Title: Ppp2r5c (Serine/threonine-protein phosphatase 2A 56 kDa regulatory subunit gamma isoform), Mus musculus [Q60996]

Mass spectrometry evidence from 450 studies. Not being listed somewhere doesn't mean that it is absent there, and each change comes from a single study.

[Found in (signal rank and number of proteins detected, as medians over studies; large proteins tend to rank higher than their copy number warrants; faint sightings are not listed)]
hippocampal neurons — rank 910 of 7300 (2 studies, 890 to 920)
nucleus accumbens — rank 1000 of 5400 (1 study)
Hepa 1-6 cells — rank 1300 of 7800 (1 study)
primary neurons — rank 1600 of 9200 (1 study)
lung adenocarcinoma cells — rank 1200 of 5500 (1 study)
late 2-cell embryo — rank 1200 of 5200 (2 studies, 790 to 1600)
immortalized bone marrow-derived macrophages — rank 1200 of 5100 (3 studies, 940 to 3000)
late 1-cell embryo — rank 1200 of 5200 (2 studies, 730 to 1700)
corpus callosum — rank 1300 of 5100 (2 studies, 1000 to 1500)
hypothalamus — rank 1300 of 5000 (6 studies, 790 to 2100)
activated splenocytes — rank 1300 of 5000 (1 study)
MII oocytes — rank 1300 of 5200 (3 studies, 770 to 1600)
Pfa1 embryonic fibroblasts — rank 800 of 1900 (1 study)
round spermatids — rank 1500 of 6100 (2 studies, 1400 to 1600)
primary myoblasts — rank 1500 of 6000 (1 study)
thymus — rank 1800 of 7800 (3 studies, 1200 to 2400)
neural retina — rank 1600 of 6200 (2 studies, 1300 to 1900)
pluripotent stem cells — rank 1800 of 7000 (1 study)
germinal vesicle oocytes — rank 1300 of 3800 (2 studies, 1000 to 1600)
ventral tegmental area — rank 1200 of 3200 (1 study)
MutuDC cells — rank 1700 of 6400 (1 study)
prefrontal cortex — rank 1700 of 6200 (3 studies, 1600 to 2300)
8-cell embryo — rank 1400 of 3900 (2 studies, 1200 to 1500)
brain — rank 1600 of 5700 (34 studies, middle half 1400 to 2100)
subcutaneous adipose tissue — rank 2000 of 8700 (1 study)
cortex — rank 1600 of 5400 (2 studies)
striatum — rank 1700 of 6100 (6 studies, 1200 to 2000)
2-cell embryo — rank 1000 of 2200 (1 study)
GT1-7 cells — rank 1300 of 3700 (1 study)
cardiac outflow tract — rank 1800 of 6200 (1 study)
brainstem — rank 1600 of 5000 (2 studies, 900 to 2300)
CT26 cells — rank 1000 of 2100 (1 study)
visceral adipose tissue — rank 2100 of 8700 (1 study)
granulosa cells — rank 1300 of 3200 (1 study)
full-grown oocytes — rank 1300 of 3400 (1 study)
cortico-hippocampal neurons — rank 1400 of 3800 (1 study)
embryonic fibroblasts — rank 1900 of 6400 (16 studies, middle half 1600 to 2100)
sperm — rank 1500 of 4200 (3 studies, 1500 to 1900)
embryo head — rank 2000 of 7400 (1 study)
glomeruli — rank 2300 of 9700 (1 study)
CLU177 cells — rank 1500 of 4100 (1 study)
4-cell embryo — rank 1400 of 3600 (2 studies)
C2C12 cells — rank 1900 of 6100 (2 studies, 1500 to 2200)
adipose tissue — rank 2000 of 6500 (1 study)
thoracic aorta — rank 2200 of 7900 (1 study)
neural stem cells — rank 1500 of 4000 (3 studies, 1300 to 2000)
stomach — rank 2200 of 8000 (2 studies, 2100 to 2200)
quadriceps muscle — rank 1600 of 4200 (2 studies, 890 to 2300)
spermatogonia — rank 2100 of 7300 (1 study)
hippocampus — rank 1600 of 4400 (34 studies, middle half 1300 to 1900)
activated T cells — rank 1200 of 2300 (1 study)
spinal cord — rank 1400 of 3400 (4 studies, 550 to 2300)
cerebellum — rank 2000 of 6300 (6 studies, 880 to 2600)
Hoxb8-derived macrophages — rank 1800 of 5100 (2 studies, 1500 to 2000)
thalamus — rank 2400 of 8800 (1 study)
hippocampal CA pyramidal cell layer — rank 1500 of 3800 (1 study)
midbrain — rank 1800 of 5100 (1 study)
T-cell blasts — rank 1600 of 4100 (1 study)
cortical neurons (Mus musculus with West Nile virus) — rank 1800 of 4800 (1 study)
oocytes — rank 1600 of 3700 (3 studies, 1200 to 2200)
paw skin — rank 2200 of 6900 (2 studies, 1900 to 2400)
frontal cortex — rank 1900 of 5400 (2 studies, 1200 to 2600)
γδT17 cells — rank 2000 of 6100 (1 study)
forebrain excitatory neurons — rank 1800 of 4700 (1 study)
small cell lung cancer cells — rank 2000 of 5700 (1 study)
bone marrow-derived dendritic cells — rank 1500 of 3200 (1 study)
Neuro-2a cells — rank 1900 of 5200 (2 studies, 1700 to 2200)
colon — rank 2400 of 8200 (4 studies, 2100 to 3900)
intestinal organoids — rank 1900 of 5300 (2 studies, 1500 to 2400)
Th2 cells — rank 2300 of 7200 (2 studies, 1900 to 2600)
MEF cells — rank 1900 of 5100 (1 study)
neural progenitor cells — rank 1800 of 4600 (2 studies, 1600 to 2100)
spleen — rank 2200 of 6600 (11 studies, middle half 2000 to 2500)
astrocytes — rank 2200 of 6800 (2 studies, 1200 to 3300)
bone marrow-derived macrophages — rank 2100 of 6200 (8 studies, middle half 1900 to 2700)
hepatoma cells — rank 2500 of 8600 (1 study)
blood basophils — rank 1700 of 3700 (1 study)
pericytes — rank 2000 of 5000 (1 study)
cortical neurons — rank 2100 of 5500 (7 studies, 1200 to 2500)
metaphase II oocytes — rank 1100 of 1600 (1 study)
activated B cells — rank 2500 of 7800 (2 studies, 2200 to 2800)
calvaria — rank 1900 of 4600 (1 study)
T cells — rank 2200 of 6100 (3 studies, 1900 to 2900)
cerebral microvessels — rank 1400 of 2300 (1 study)
bone marrow inflammatory monocytes — rank 2300 of 6700 (1 study)
dorsal root ganglion — rank 2600 of 7900 (3 studies, 1500 to 2700)
microglia — rank 2300 of 6000 (9 studies, middle half 1800 to 3200)
B16-F10 cells — rank 2500 of 7400 (1 study)
spermatocytes — rank 2500 of 7000 (1 study)
diaphragm — rank 2300 of 6100 (1 study)
cerebral cortex — rank 2000 of 4800 (14 studies, middle half 1200 to 2300)
mammary tumor cells — rank 1500 of 2700 (1 study)
skeletal muscle — rank 2100 of 4900 (4 studies, 1600 to 2800)
spinal cord macrophages — rank 2700 of 8400 (1 study)
lymph node fibroblastic reticular cells — rank 1600 of 2800 (1 study)
1-cell embryo — rank 1500 of 2500 (1 study)
muscle satellite cells — rank 1600 of 2700 (1 study)
muscle stem cells — rank 2300 of 5900 (2 studies, 2300 to 2400)
lung tumor — rank 2200 of 5000 (2 studies, 2000 to 2300)
dentate gyrus granule cell layer — rank 1900 of 3700 (1 study)
IMG microglial cells — rank 2700 of 7700 (2 studies, 2200 to 3200)
blastocyst — rank 2200 of 5100 (2 studies, 2000 to 2400)
macrophages — rank 2300 of 5500 (2 studies)
mIMCD3 cells — rank 2300 of 5400 (1 study)
pancreatic islets — rank 2900 of 8400 (3 studies, 2200 to 3400)
CD4+ T cells — rank 2600 of 7100 (7 studies, 1900 to 3500)
cytotoxic T cells — rank 2500 of 6600 (5 studies, 2100 to 3900)
preMegE bone marrow progenitors — rank 2100 of 4200 (1 study)
NIH-3T3 cells — rank 2300 of 5300 (6 studies, 77 to 3700)
CD8+ T cells — rank 2600 of 6700 (11 studies, middle half 2000 to 3300)
BV-2 cells — rank 2500 of 6100 (4 studies, 460 to 3800)
testis — rank 2500 of 5900 (7 studies, 1500 to 5000)
soleus muscle — rank 2300 of 4900 (4 studies, 2200 to 2700)
forearm bone — rank 2600 of 6400 (1 study)
pancreatic cancer organoids — rank 2300 of 5100 (1 study)
MPC3 cells — rank 1600 of 2500 (1 study)
Th17 cells — rank 1800 of 3100 (1 study)
cecum — rank 2100 of 4200 (1 study)
bone marrow monocytes — rank 2100 of 4100 (1 study)
tibialis anterior muscle — rank 1800 of 3000 (1 study)
immortalized macrophages — rank 2300 of 4900 (1 study)
jejunum — rank 2400 of 5400 (3 studies, 2300 to 2900)
gastruloids — rank 2400 of 5000 (1 study)
bone marrow — rank 2900 of 7600 (2 studies, 2600 to 3200)
blood myeloid cells — rank 2600 of 6000 (1 study)
femur — rank 2600 of 6200 (1 study)
pancreatic epithelial cells — rank 2500 of 5400 (1 study)
naive CD4+ T cells — rank 2200 of 4200 (2 studies, 1700 to 2700)
calvarial osteoblasts — rank 2400 of 4800 (1 study)
embryonic stem cells — rank 2400 of 5100 (20 studies, middle half 2000 to 2600)
activated CD4+ T cells — rank 2300 of 4600 (2 studies, 2100 to 2500)
intestine — rank 3100 of 7800 (2 studies, 2700 to 3400)
RAW264.7 cells — rank 2500 of 5300 (3 studies, 2000 to 3100)
J774A.1 cells — rank 2700 of 5900 (1 study)
lung — rank 2900 of 6800 (10 studies, middle half 2100 to 3800)
bone marrow pro/pre-B cells — rank 2300 of 4200 (1 study)
heart — rank 2500 of 4900 (12 studies, middle half 2100 to 2800)
colon (Mus musculus with Citrobacter rodentium) — rank 2400 of 4700 (1 study)
colon epithelial cells — rank 2900 of 6800 (3 studies, 1700 to 5000)
pelvis — rank 2800 of 6100 (1 study)
B16 cells — rank 2700 of 5600 (1 study)
preCFU-E bone marrow progenitors — rank 2400 of 4400 (1 study)
CGR8 cells — rank 2800 of 6000 (1 study)
preosteoclasts — rank 2700 of 5600 (1 study)
sciatic nerve — rank 2900 of 6700 (4 studies, 1600 to 3400)
iKras PDAC cells — rank 2600 of 5100 (1 study)
kidney glomerulus — rank 3400 of 8800 (1 study)
intestinal epithelial cells — rank 3100 of 7300 (1 study)
retina — rank 2600 of 4800 (7 studies, 930 to 2900)
brown adipose tissue — rank 2700 of 5400 (4 studies, 1800 to 3100)
alveolar macrophages — rank 2400 of 4000 (1 study)
podocytes — rank 3200 of 7400 (1 study)
mini-oocytes — rank 2900 of 6000 (1 study)
heart left ventricle — rank 2700 of 5100 (2 studies, 2600 to 2800)
right ventricle — rank 2600 of 4800 (2 studies, 2400 to 2900)
gastrocnemius muscle — rank 2600 of 4700 (2 studies)
spleen B cells — rank 2900 of 5900 (2 studies, 2700 to 3200)
C2C12 myotubes — rank 2400 of 3800 (3 studies, 2300 to 2800)
kidney — rank 3200 of 6700 (10 studies, middle half 2700 to 3500)
natural killer cells — rank 2600 of 4600 (2 studies, 2200 to 3000)
Ba/F3 cells — rank 2700 of 4900 (1 study)
ovary — rank 3200 of 6900 (2 studies, 3100 to 3400)
lens — rank 2200 of 3200 (1 study)
naive CD8+ T cells — rank 2700 of 4700 (2 studies, 2500 to 2900)
small intestine epithelium — rank 2600 of 4200 (2 studies, 2500 to 2600)
mast cells — rank 3200 of 6600 (1 study)
MIN6 cells — rank 3600 of 8300 (1 study)
bEnd.3 cells — rank 2900 of 5300 (2 studies, 2200 to 3600)
brain endothelial cells — rank 3000 of 5500 (3 studies, 1900 to 3300)
subcutaneous white adipose tissue — rank 3300 of 6900 (2 studies, 2900 to 3700)
liver — rank 3200 of 6500 (23 studies, middle half 2600 to 3800)
colon epithelium (Mus musculus with Citrobacter rodentium) — rank 3200 of 6300 (1 study)
somites — rank 3500 of 7500 (1 study)
left ventricle — rank 2800 of 4800 (3 studies, 1900 to 3700)
tenocytes — rank 3200 of 6200 (1 study)
peritoneal exudate cells — rank 2900 of 4700 (1 study)
lymph node T cells — rank 3500 of 7000 (1 study)
Hoxb8 progenitor cells — rank 2900 of 4800 (1 study)
cultured hippocampal neurons — rank 2800 of 4400 (1 study)
B cells — rank 3500 of 6800 (2 studies, 2900 to 4000)
ML-1 cells — rank 3600 of 7100 (1 study)
blood progenitor cells — rank 3900 of 8300 (1 study)
liver endothelial cells — rank 2800 of 4100 (1 study)
anterior presomitic mesoderm — rank 3800 of 7500 (1 study)
LM3 cells — rank 3300 of 5800 (1 study)
fibroblasts — rank 3500 of 6400 (2 studies, 3300 to 3800)
gastric epithelial cells — rank 3000 of 4400 (1 study)
spinal cord stem cell cultures — rank 3200 of 4900 (1 study)
retinal progenitor cells — rank 3200 of 4700 (1 study)
cultured microglia — rank 3900 of 7000 (1 study)
small intestine — rank 3900 of 6900 (1 study)
dentate gyrus — rank 3300 of 4700 (1 study)
liver sinusoidal endothelial cells — rank 3900 of 6500 (1 study)
pancreas — rank 4200 of 7400 (2 studies, 3400 to 5000)
neocortex — rank 3500 of 5100 (1 study)
hematopoietic progenitor cells — rank 4000 of 6600 (1 study)
N9 microglia — rank 3900 of 6300 (1 study)
posterior presomitic mesoderm — rank 4200 of 7400 (1 study)
cardiomyocytes — rank 3600 of 5500 (1 study)
cortical astrocytes — rank 4000 of 6500 (1 study)
AML cells — rank 3700 of 5600 (1 study)
pancreatic cancer cells — rank 4200 of 7100 (1 study)
cancer-associated fibroblasts — rank 3700 of 5500 (1 study)
peritoneal macrophages — rank 4200 of 6800 (1 study)
BMA3.1A7 cells — rank 3800 of 5500 (1 study)
NSC-34 cells — rank 4300 of 6300 (1 study)
forebrain — rank 4800 of 7600 (1 study)
large intestine — rank 4900 of 7300 (1 study)

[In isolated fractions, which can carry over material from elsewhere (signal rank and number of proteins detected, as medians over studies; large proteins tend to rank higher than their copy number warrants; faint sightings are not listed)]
bone marrow neutrophils, neutrophil extracellular traps (Mus musculus with SFTS virus) — rank 240 of 4200 (1 study)
bone marrow neutrophils, neutrophil extracellular traps — rank 270 of 4600 (1 study)
brain, extracellular vesicles — rank 530 of 3700 (1 study)
bone marrow, cytoplasm — rank 850 of 7300 (1 study)
bone marrow, membranes — rank 1300 of 8900 (1 study)
hippocampus, synaptosomes — rank 1200 of 6400 (2 studies, 900 to 1400)
cerebral cortex, synaptosomes — rank 1200 of 6400 (2 studies, 1000 to 1500)
brain, membranes — rank 1100 of 4600 (1 study)
hippocampus, cytosol — rank 1500 of 7800 (1 study)
C2C12 cells, nucleus — rank 1400 of 5800 (1 study)
cerebral cortex, synaptoneurosomes — rank 1700 of 8600 (1 study)
small intestinal epithelial cells, cytosol — rank 1300 of 4900 (1 study)
pluripotent stem cells, chromatin — rank 1400 of 5600 (1 study)
cerebral cortex, cytosol — rank 1800 of 8200 (1 study)
C2C12 cells, cytoplasm — rank 1800 of 6900 (1 study)
striatum, synaptosomes — rank 2000 of 7800 (1 study)

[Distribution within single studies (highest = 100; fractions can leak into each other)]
brain 100, liver 39, kidney 36
thymus 100, spleen 46
brain 100, kidney 39, liver 38
brain 100, spleen 80, small intestine 73, bone marrow 69, down to kidney 22
fractions of neural stem cells: cytosol 100, whole 54, nucleus 30
hippocampus 100, striatum 89, frontal cortex 88, septum 78, down to cerebellum 47
fractions of 4T1 cells: blebbisomes 100, large extracellular vesicles 82, 2800 g pellet 66, small extracellular vesicles 54, down to motile vesicles 30

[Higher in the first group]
chromatin purified by SPACE from 46C mouse embryonic stem cells | 2i + LIF medium vs serum + LIF medium | 1.6x (n=2)
immortalized mouse macrophages with CRISPR MARCKS knockout | LPS (6 h) vs untreated, in MARCKS knockout cells | 1.8x (n=3)
oocytes isolated from mouse ovaries | postnatal day 5 vs day 2 | 2.1x (n=6)

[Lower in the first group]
primary B cells from mouse lymph nodes | activated vs naive | 1.9x (n=3)
B cells purified from lymph nodes of adult C57BL/6 mice | anti-CD40 + IL-4 (40 h) vs naive | 1.7x (n=3)
B cells purified from lymph nodes of adult C57BL/6 mice | anti-IgM (40 h) vs naive | 1.5x (n=3)
B cells purified from lymph nodes of adult C57BL/6 mice | anti-IgM + anti-CD40 (40 h) vs naive | 1.8x (n=3)
B cells purified from lymph nodes of adult C57BL/6 mice | anti-IgM + anti-CD40 + IL-4 (40 h) vs naive | 1.7x (n=3)
B cells purified from lymph nodes of adult C57BL/6 mice | anti-IgM + IL-4 (40 h) vs naive | 1.7x (n=3)
subcellular fractions of mouse Ba/F3 cells expressing FLT3-ITD in the juxtamembrane domain | midostaurin (100 nM, 24 h) vs untreated | 2.4x (n=3)
blastocysts from C57BL/6J female x PWK/PhJ male mice, cultured in vitro from 8-cell embryos vs full-grown oocytes of C57BL/6J female mice | blastocyst vs full-grown oocyte | 1.9x (n=2)
mouse embryonic stem cells (E14TG2a) differentiated towards epiblast-like cells | 72 h of epiblast-like cell induction vs untreated | 1.6x (n=4)
heart tissue of mice | heterozygous Chchd10 mutant knock-in vs wild type | 1.4x (n=4)
heart of young mice | cardiac-specific Cox10 knockout vs wild type | 1.4x (n=5)
kidney of C57BL/6J mice | 4 weeks vs 1 week of age | 1.6x (n=10)
superior mesenteric artery of 14-week-old mice | smooth muscle-specific LRP1 knockout vs wild type | quantified only in wild type (n=4)
testis of six-week-old male C57 mice | NHWD870 (4 mg/kg, 3 weeks) vs untreated | 1.4x (n=3)

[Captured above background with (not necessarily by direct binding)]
anti-HA pull-downs from mouse B3 pre-B cells | HA-IKZF1 wild-type pull-down vs control cells pull-down | quantified only in IKZF1 wild type (n=3)
microcystin-LR bead pull-downs from mouse embryonic fibroblasts | microcystin-LR beads vs empty beads, double knockout cells | 6.2x (n=3)
anti-GFP pull-downs from mouse MIN6 cells expressing GFP-liprin-α1 vs anti-GFP pull-downs from mouse MIN6 cells expressing GFP | GFP-liprin-α1 pull-down vs GFP alone, basal glucose | quantified only in Liprin basal (n=3)
anti-GFP pull-downs from mouse MIN6 cells expressing GFP-liprin-α1 vs anti-GFP pull-downs from mouse MIN6 cells expressing GFP | GFP-liprin-α1 pull-down vs GFP alone, stimulated glucose | quantified only in Liprin stimulated (n=3)
Cplx4 peptide affinity purifications from detergent extracts of adult mouse retina | wild-type Cplx4 peptide pull-down vs SNARE-binding-deficient mutant Cplx4 peptide pull-down | 2.5x (n=6, technical repeats)

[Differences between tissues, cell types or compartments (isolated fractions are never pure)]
extracellular vesicles from mouse 4T1 breast cancer cells | MoVes vs large EVs | 3x lower (n=3)
Mus musculus | brain capillary fraction vs whole brain lysate | 4.7x lower (n=4)
Mus musculus | isolated brain endothelial cells vs full brain tissue | 1.9x lower (n=4)
Mus musculus | cerebellum vs frontal cortex | 1.9x lower (n=8)
Mus musculus | dorsal spinal cord vs dorsal root ganglia | 1.9x higher (n=6)
Mus musculus | kidney vs brain | 2.8x lower (n=2)
Mus musculus | kidney vs brain | 2.6x lower (n=2)
Mus musculus | liver vs brain | 2.5x lower (n=2)
Mus musculus | liver vs brain | 2.7x lower (n=2)
Mus musculus nuclear extract | lung vs liver, ZT7 | 1.7x higher (n=3)
mouse neural stem cells | nucleus vs whole cell input | 1.8x lower (n=4)
mouse neural stem cells | nucleus vs cytosol | 3.3x lower (n=4)
Mus musculus | thymus vs spleen | 1.9x higher (n=3)

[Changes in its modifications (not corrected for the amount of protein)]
S497 phosphorylation (Q60996): mouse Ba/F3 pro-B cells expressing JAK2 | EPO vs untreated, wild-type JAK2 | 3.4x higher (n=4)
S497 phosphorylation (Q60996): mouse Ba/F3 pro-B cells expressing JAK2 | ruxolitinib and EPO vs EPO alone, wild-type JAK2 | 7.1x lower (n=4)
S497 phosphorylation (Q60996): Erk1-knockout, Erk2-null mouse embryonic stem cells expressing analogue-sensitive Erk2 Q103A and inducible cRAF-ErT2 | 4OHT induction of cRAF-ErT2 (2 h) vs non-induced, both with DMSO | 2x higher (n=3)
S497 phosphorylation (Q60996): mouse NIH3T3 cell clones stably expressing human Erk1 | BVD-523 vs no inhibitor, Erk1 R84S, day 3 | 2.7x lower (n=3)